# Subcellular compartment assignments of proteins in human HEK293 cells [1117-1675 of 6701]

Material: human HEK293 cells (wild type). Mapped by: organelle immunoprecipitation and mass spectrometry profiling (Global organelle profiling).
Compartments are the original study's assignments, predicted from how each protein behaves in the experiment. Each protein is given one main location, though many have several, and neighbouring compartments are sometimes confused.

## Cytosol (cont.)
Gene name,Note
LIG1,UniProt's location: nucleus
LIMK1,
LIMS1,UniProt's location: cell junction and focal adhesion
LNX2,
LONRF2,
LPIN1,
LPIN2,
LPIN3,UniProt's location: nucleus
LPP,
LRATD2,
LRRC14,
LRRC20,
LRRC40,
LRRC42,
LTA4H,
LTN1,
LTO1,UniProt's location: nucleus
LYPLA2,
LZIC,
LZTFL1,
MAD2L1,
MAEA,
MAF1,
MAGED4,
MALT1,
MAN2C1,
MAP1A,
MAP1LC3B/MAP1LC3B2,
MAP2K1,
MAP2K2,
MAP2K4,
MAP2K5,
MAP2K6,
MAP3K15,
MAP3K6,
MAP3K7,
MAPDA,
MAPK1,
MAPK12,
MAPK14,
MAPK1IP1L,
MAPK3,
MAPK7,
MAPK8,
MAPK9,
MAPKAPK2,
MAPKAPK3,
MAPKAPK5,
MAPRE1,
MAST3,
MASTL,
MAT2A,
MAT2B,
MCMBP,
MCTS1,
MDH1,
MDM4,UniProt's location: nucleus
ME1,
MEA1,
MEMO1,
METTL1,UniProt's location: nucleus
METTL21A,
METTL25,
METTL26,
METTL2B,
MICAL1,
MICAL3,
MID1IP1,
MIEN1,
MIER1,
MIER3,UniProt's location: nucleus
MIF,
MINDY3,UniProt's location: nucleus
MKNK1,
MKS1,
MLF2,
MMACHC,
MMS19,
MOB1A,
MOB2,
MOB3A,
MOCOS,
MOCS2,
MOCS3,
MON2,UniProt's location: early endosome membrane
MORN2,
MPI,
MPLKIP,
MRFAP1L2,
MRI1,
MSRA,
MSTO1,
MT1X/MT1G,
MT2A,
MTAP,
MTCL3,UniProt's location: membrane
MTMR1,
MTR,
MTRR,
MTURN,
MVD,
MVK,
MYD88,
MYG1,UniProt's location: nucleus and nucleoplasm
MYH14,
MYL6B,
MYLK,
MYO1E,
MYO9B,
Mgu,
N4BP1,
NAA15,
NAA80,
NADSYN1,
NAE1,UniProt's location: cell membrane
NAGK,
NAMPT,
NANP,
NANS,
NAP1L1,
NAP1L4,
NARF,UniProt's location: nucleus
NARS1,
NASP,
NAT1,
NAT9,
NATD1,
NBDY,
NBEA,
NBEAL2,UniProt's location: endoplasmic reticulum
NCAPG,
NCDN,
NCK1,
NCOA1,UniProt's location: nucleus
NCOA2,UniProt's location: nucleus
NCOA4,
NCOA7,UniProt's location: nucleus
NDC80,UniProt's location: nucleus and chromosome
NDOR1,
NDRG1,
NDRG2,
NDRG3,
NDRG4,
NEDD4,
NEDD8,UniProt's location: nucleus
NEK4,
NEK9,
NFAT5,
NFATC4,
NFKB1,
NFKB2,
NFKBIB,
NFKBIE,
NGEF,
NHLRC2,
NIBAN2,
NKIRAS1,
NMD3,
NME1,
NMRAL1,
NMT2,
NOL3,
NOPCHAP1,UniProt's location: nucleus
NQO1,
NQO2,
NR2C2AP,UniProt's location: nucleus
NR3C1,
NRBF2,
NRBP1,
NRDC,UniProt's location: mitochondrion and cell projection
NRGN,
NSFL1C,
NSMAF,
NT5C2,
NT5C3B,
NT5DC1,
NTAN1,
NTMT1,UniProt's location: nucleus
NUBP1,
NUBP2,
NUCKS1,UniProt's location: nucleus and chromosome
NUDC,
NUDCD1,
NUDCD2,
NUDCD3,
NUDT1,
NUDT10,
NUDT11,
NUDT15,
NUDT16,
NUDT2,
NUDT3,
NUDT4,
NUDT5,UniProt's location: nucleus
NUTF2,
NXN,
OGA,
OGFOD1,
OGFR,
OLA1,
OPTN,
OSBPL2,
OSCP1,UniProt's location: basal cell membrane
OSTF1,
OTUB1,
OTUB2,
OTUD5,UniProt's location: nucleus
OTUD6B,
OTUD7B,
OTULIN,
OXR1,UniProt's location: mitochondrion
OXSR1,
PAAF1,
PABIR1,
PABIR2,
PAFAH1B2,
PAFAH1B3,
PAGR1,UniProt's location: nucleus
PAICS,
PAIP2B,
PAK1,
PAK2,
PALD1,
PANK1,
PANK2,
PANK3,
PANK4,
PAPSS1,
PAPSS2,
PASK,
PBK,
PBLD,
PCBD1,
PCYT2,
PDCD10,
PDCD6,
PDCD6IP,
PDCL,UniProt's location: cell projection and cilium
PDE4DIP,
PDE5A,
PDE6D,
PDLIM2,
PDLIM3,
PDLIM4,
PDLIM5,
PDPK1,
PDXK,
PDXP,
PDZD11,
PDZRN3,
PEA15,
PEBP1,
PEDS1-UBE2V1,
PEF1,
PEPD,
PER1,
PEX19,
PEX7,
PFAS,
PFDN1,
PFDN2,
PFDN4,
PFDN5,
PFKFB3,
PFKFB4,
PFKL,
PFKM,
PFKP,
PFN2,
PGAM1,
PGBD5,UniProt's location: nucleus
PGD,
PGGT1B,
PGK1,
PGLS,
PGM1,
PGM2,
PGM2L1,
PGM3,
PGP,
PGPEP1,
PHAF1,
PHAX,
PHGDH,
PHKA1,UniProt's location: cell membrane
PHKA2,UniProt's location: cell membrane
PHKB,UniProt's location: cell membrane
PHKG2,
PHLPP1,
PHLPP2,
PHPT1,
PHYHD1,
PICK1,
PIK3AP1,
PIK3C2B,
PIN1,
PIR,
PITPNA,
PITPNB,UniProt's location: Golgi and endoplasmic reticulum
PITPNC1,
PITPNM1,
PJA1,
PKIA,
PKIB,
PKIG,
PKM,
PLA2G4A,
PLCG1,UniProt's location: cell projection and lamellipodium
PLCG1 variant protein,
PLCG2,UniProt's location: membrane raft
PLEKHO2,
PLIN2,UniProt's location: membrane and lipid droplet
PLIN3,
PLS1,
PLS3,
PM20D2,
PMM1,
PMM2,
PMS2CL,
PMVK,
PNP,
POLD1,UniProt's location: nucleus
POLD2,UniProt's location: nucleus
POLD3,
POLE,UniProt's location: nucleus
POLE4,UniProt's location: nucleus
POLR2M,
POLR3A,
POLR3B,
POLR3D,UniProt's location: nucleus
POLR3F,UniProt's location: nucleus
POLR3G,
POLR3H,UniProt's location: nucleus
POLR3K,UniProt's location: nucleus
PPA1,
PPAT,
PPCDC,
PPCS,
PPFIA3,
PPFIBP2,
PPIA,
PPID,
PPIL3,
PPM1A,
PPM1B,
PPM1E,
PPM1F,
PPM1G,
PPME1,
PPP1R11,
PPP1R13L,
PPP1R14B,
PPP1R14C,
PPP1R2,
PPP1R37,
PPP1R7,UniProt's location: nucleus
PPP2CA,
PPP2CB,
PPP2R1A,
PPP2R1B,
PPP2R2A,
PPP2R2D,
PPP2R3A,
PPP2R3B,UniProt's location: nucleus
PPP2R5A,
PPP2R5C,
PPP2R5D,
PPP2R5E,
PPP3CA,
PPP3CB,
PPP3R1,
PPP4C,
PPP4R1,
PPP4R2,
PPP4R3A,
PPP4R3B,
PPP5C,
PPP6C,
PPP6R2,
PRDX1,
PRDX2,
PRDX6,
PREP,
PRIM2,
PRKAA1,
PRKAA2,
PRKAB1,
PRKAB2,
PRKAG1,
PRKAG2,
PRKAR1B,UniProt's location: cell membrane
PRKCA,
PRKCZ,
PRKG1,
PRMT1,
PRMT5,
PRMT6,UniProt's location: nucleus
PRMT7,
PRMT9,
PRPF39,UniProt's location: nucleus
PRPS1,
PRPS2,
PRPSAP1,
PRPSAP2,
PRR14L,
PRTFDC1,
PRUNE1,
PSAT1,
PSMD10,
PSMD9,
PSMF1,
PSPH,
PTAR1,
PTEN,
PTER,
PTGES3,
PTGR2,
PTMA,UniProt's location: nucleus
PTMS,
PTPA,
PTPDC1,
PTPN23,
PTS,
PUDP,
PUS10,
PUS3,UniProt's location: nucleus
PUS7L,
PXN,
PYCR3,
PYGB,
PYGL,
PYGO2,UniProt's location: nucleus
PYROXD1,
Q53HL4,
Q59FJ2,
Q59HD5,
Q9BVX3,
Q9HC39,
QNG1,
QPRT,
R3HCC1,
R3HDM4,UniProt's location: nucleus
RAB28,
RAB3IL1,
RAB3IP,
RABEP1,
RABEP2,
RABEPK,
RABGAP1,
RABGAP1L,
RABGGTA,
RABGGTB,
RABIF,
RABL2A,
RAD1,UniProt's location: nucleus
RAD51B,UniProt's location: nucleus
RAD51D,
RAD9A,UniProt's location: nucleus
RADX,UniProt's location: chromosome
RAN,
RANBP1,
RANBP10,
RANBP3,
RANBP9,
RANGRF,
RAP1GDS1,
RAPGEF1,UniProt's location: early endosome
RAPGEF6,
RASA1,
RASSF2,
RBBP9,
RBIS,UniProt's location: nucleus and nucleolus
RBKS,
RBM41,
RBP1,
RCAN1,
RCCD1,UniProt's location: chromosome
RCHY1,
RELCH,
RENBP,
REX1BD,
RFK,
RGP1,
RGS10,
RHEB,
RHOC,UniProt's location: cell membrane and cleavage furrow
RIC8A,
RIC8B,
RILPL1,
RIMKLB,
RIMOC1,
RIOK3,
RIPK2,
RIPOR1,
RMND5A,
RNF113A,UniProt's location: nucleus
RNF114,
RNF123,
RNF14,
RNF141,UniProt's location: membrane
RNF187,
RNF214,
RNF216,
RNF31,
RNF34,
RNF7,
RNH1,
RNMT,UniProt's location: nucleus
RNPEP,UniProt's location: secreted
RPAIN,
RPAP1,UniProt's location: nucleus
RPE,
RPGR,
RPP14,UniProt's location: nucleus and nucleolus
RPS6KA1,
RPS6KA3,
RPS6KA5,
RPS6KB1,
RPS6KB2,
RPUSD1,
RPUSD2,
RRM1,
RRM2B,
RTEL1,UniProt's location: nucleus
RTF1,UniProt's location: nucleus and nucleoplasm
RTKN2,
RUFY3,
RUVBL1,
RUVBL2,
RWDD1,
RWDD3,
S100A11,
S100A13,
SAAL1,UniProt's location: nucleus
SAE1,UniProt's location: nucleus
SARS1,
SBDS,
SCAND1,UniProt's location: nucleus
SCHIP1,
SCLY,
SCML1,UniProt's location: nucleus
SCOC,
SCRN1,
SCRN2,
SCRN3,
SCYL1,
SCYL3,
SDSL,
SEC14L2,
SEC16A,
SELENBP1,
SENP8,
SEPHS2,
SEPSECS,
SERGEF,
SERPINB1,
SERPINB6,
SERPINB9,
SESN1,